== PBANKA_1117500 (ribosomal protein L27a, putative) in Plasmodium berghei ==

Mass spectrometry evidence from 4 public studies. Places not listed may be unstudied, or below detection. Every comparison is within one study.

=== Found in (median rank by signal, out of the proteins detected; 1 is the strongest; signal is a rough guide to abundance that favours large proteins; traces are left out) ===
  zygotes: rank 340 of 1200 (1 study)
  salivary gland (Anopheles gambiae with Plasmodium berghei): rank 690 of 3000 (1 study)
  schizonts: rank 720 of 1800 (1 study)

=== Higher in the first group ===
  Plasmodium berghei infection vs uninfected, in salivary glands of adult female Anopheles gambiae mosquitoes: quantified only in P. berghei infected (n=3)

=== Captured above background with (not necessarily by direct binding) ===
  mCherry-PP1c pull-down vs wild-type control pull-down, in anti-RFP pull-downs from Plasmodium berghei ANKA schizonts: 3.2× (n=5)